11,12-DiHETE

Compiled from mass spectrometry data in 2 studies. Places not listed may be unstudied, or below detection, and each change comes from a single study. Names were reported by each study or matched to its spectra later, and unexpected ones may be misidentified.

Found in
- heart (Mus musculus) | 1 study
- blood plasma (Mus musculus) | 1 study

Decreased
- blood plasma of male C57BL/6N mice fed for 24 weeks; coconut oil high-fat diet vs chow diet: 3.9-fold (n=4)